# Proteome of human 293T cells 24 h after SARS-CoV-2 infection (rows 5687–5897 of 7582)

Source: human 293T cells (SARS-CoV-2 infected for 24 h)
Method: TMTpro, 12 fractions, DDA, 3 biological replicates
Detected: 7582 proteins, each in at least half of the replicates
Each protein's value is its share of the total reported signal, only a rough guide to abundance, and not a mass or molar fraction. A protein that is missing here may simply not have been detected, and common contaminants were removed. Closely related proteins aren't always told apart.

| Gene | Abundance (ppm) |
| --- | --- |
| CEP44 | 4.8 |
| FAM76A | 4.8 |
| CELF2 | 4.7 |
| PALM3 | 4.7 |
| KLHL12 | 4.7 |
| PRR14L | 4.7 |
| NEXN | 4.7 |
| FMNL2 | 4.7 |
| NUS1 | 4.7 |
| LIX1L | 4.7 |
| LCMT2 | 4.7 |
| CD320 | 4.7 |
| DEGS1 | 4.7 |
| TSPAN13 | 4.7 |
| ASMTL | 4.7 |
| PSRC1 | 4.7 |
| PPP1R12C | 4.7 |
| NEDD4L | 4.7 |
| TTF1 | 4.7 |
| JADE3 | 4.7 |
| MCRS1 | 4.7 |
| COL6A1 | 4.7 |
| DDX11 | 4.7 |
| FAM83H | 4.6 |
| CNOT8 | 4.6 |
| ANKMY2 | 4.6 |
| MTRES1 | 4.6 |
| SOX2 | 4.6 |
| PPP2R5A | 4.6 |
| EEF2K | 4.6 |
| SIL1 | 4.6 |
| AKTIP | 4.6 |
| CHMP7 | 4.6 |
| MRPL35 | 4.6 |
| ARL10 | 4.6 |
| ATP11A | 4.6 |
| SVIL | 4.6 |
| PCYOX1L | 4.6 |
| CENPM | 4.6 |
| EBAG9 | 4.6 |
| PRR36 | 4.6 |
| GALNT10 | 4.6 |
| NME7 | 4.6 |
| POMGNT1 | 4.5 |
| TRAF7 | 4.5 |
| ZBTB33 | 4.5 |
| NAA30 | 4.5 |
| TMEM126B | 4.5 |
| RSPRY1 | 4.5 |
| PEX10 | 4.5 |
| PPM1E | 4.5 |
| SERPINB9 | 4.5 |
| CIB1 | 4.5 |
| FANCA | 4.5 |
| ARHGAP10 | 4.5 |
| TTC17 | 4.5 |
| TRIT1 | 4.5 |
| ZMIZ1 | 4.5 |
| PIGG | 4.5 |
| TAB3 | 4.5 |
| SLC25A25 | 4.5 |
| N4BP2 | 4.5 |
| SUFU | 4.5 |
| CCDC28A | 4.5 |
| MED7 | 4.5 |
| NDOR1 | 4.5 |
| CLK1 | 4.5 |
| LMTK2 | 4.5 |
| CAMSAP1 | 4.4 |
| TMLHE | 4.4 |
| MMS22L | 4.4 |
| PARP9 | 4.4 |
| APBB1 | 4.4 |
| SUMO3 | 4.4 |
| MAPK12 | 4.4 |
| CROT | 4.4 |
| PGAP4 | 4.4 |
| MED13 | 4.4 |
| GSTA4 | 4.4 |
| KLHL26 | 4.4 |
| ARHGAP19 | 4.4 |
| RTKN | 4.4 |
| GYG2 | 4.4 |
| TAF5L | 4.4 |
| TFR2 | 4.4 |
| SMG6 | 4.4 |
| MTMR3 | 4.4 |
| DYNLL2 | 4.4 |
| GEMIN8 | 4.4 |
| DNAAF2 | 4.4 |
| MRPL52 | 4.4 |
| HDDC2 | 4.4 |
| TSPAN14 | 4.4 |
| MBD4 | 4.4 |
| PNKD | 4.4 |
| LAMA3 | 4.4 |
| ZFAND2B | 4.4 |
| ERICH5 | 4.4 |
| SIRT3 | 4.3 |
| AP1G2 | 4.3 |
| NAB2 | 4.3 |
| RCE1 | 4.3 |
| POMT1 | 4.3 |
| TAX1BP1 | 4.3 |
| ALDH1A2 | 4.3 |
| RAB27A | 4.3 |
| C1GALT1C1 | 4.3 |
| MANBAL | 4.3 |
| ERO1B | 4.3 |
| SF3B5 | 4.3 |
| BORCS5 | 4.3 |
| OSBPL2 | 4.3 |
| TXNDC11 | 4.3 |
| GABPB1 | 4.3 |
| FNTB | 4.3 |
| MOSPD1 | 4.3 |
| ZBTB34 | 4.3 |
| COMMD6 | 4.3 |
| KCTD9 | 4.3 |
| GAS2 | 4.3 |
| BBX | 4.3 |
| SRSF12 | 4.3 |
| BMP2K | 4.3 |
| RPS6KB2 | 4.2 |
| GK2 | 4.2 |
| ZBTB2 | 4.2 |
| UEVLD | 4.2 |
| WDR47 | 4.2 |
| METTL18 | 4.2 |
| HERC5 | 4.2 |
| COMMD1 | 4.2 |
| SLC38A4 | 4.2 |
| CKS2 | 4.2 |
| WNK2 | 4.2 |
| ZYG11B | 4.2 |
| BCL9 | 4.2 |
| CDX1 | 4.2 |
| ORC6 | 4.2 |
| SGSH | 4.2 |
| CIAO2A | 4.2 |
| ITM2C | 4.2 |
| TLE4 | 4.2 |
| AGTPBP1 | 4.2 |
| ZMYM1 | 4.2 |
| SCAI | 4.2 |
| ABHD6 | 4.2 |
| KIAA1191 | 4.1 |
| IBTK | 4.1 |
| NHSL3 | 4.1 |
| ATP5MJ | 4.1 |
| ALKBH2 | 4.1 |
| MRM1 | 4.1 |
| WDR45B | 4.1 |
| SUPT3H | 4.1 |
| ARL8A | 4.1 |
| SHROOM3 | 4.1 |
| IGSF3 | 4.1 |
| ZNF445 | 4.1 |
| CEACAM1 | 4.1 |
| DDC | 4.1 |
| ALKBH7 | 4.1 |
| FBXL6 | 4.1 |
| WDR62 | 4.1 |
| BECN1 | 4.1 |
| CDC42BPA | 4.1 |
| PLCB1 | 4.1 |
| CCDC88C | 4.1 |
| MTARC2 | 4.1 |
| PLSCR1 | 4.1 |
| CENPO | 4.1 |
| RBM23 | 4.1 |
| TBC1D17 | 4.1 |
| STARD9 | 4.1 |
| SKA1 | 4 |
| RNF149 | 4 |
| RFX5 | 4 |
| UTY | 4 |
| XPR1 | 4 |
| HMGXB4 | 4 |
| EML2 | 4 |
| METTL9 | 4 |
| UBR3 | 4 |
| CRELD1 | 4 |
| FBLN1 | 4 |
| KIF5C | 4 |
| AMT | 4 |
| ATRIP | 4 |
| MASTL | 4 |
| SH3TC1 | 4 |
| FYN | 4 |
| KDM4B | 4 |
| ULBP3 | 4 |
| ANK2 | 4 |
| SMURF2 | 4 |
| ABHD17A | 4 |
| R3HDM1 | 4 |
| ZCCHC9 | 4 |
| CMTM4 | 4 |
| SLC16A7 | 4 |
| CDCA7 | 4 |
| SYNGR1 | 4 |
| TADA2B | 4 |
| MICALL2 | 4 |
| DNAJC25 | 4 |
| PHF1 | 4 |
| ESCO2 | 4 |
| PHC1 | 4 |
| SCRN3 | 4 |
| RAPGEF2 | 4 |
| TMEM63B | 4 |
| PTS | 4 |